Rhodotorula toruloides RHTO_07080 (S-adenosylmethionine synthase)

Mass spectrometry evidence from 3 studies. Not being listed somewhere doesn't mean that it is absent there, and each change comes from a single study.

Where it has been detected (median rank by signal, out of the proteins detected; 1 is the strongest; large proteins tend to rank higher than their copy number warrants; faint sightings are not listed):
- cultured cells [no. 64 of 2800 (3 studies, 36 to 120)]

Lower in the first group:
- Rhodotorula toruloides cells grown on xylose in batch bioreactors; 120 h stationary phase vs 48 h exponential phase: 2.8x (n=3)
- Rhodotorula toruloides cells grown on xylose in batch bioreactors; 168 h late stationary phase vs 48 h exponential phase: 3.1x (n=3)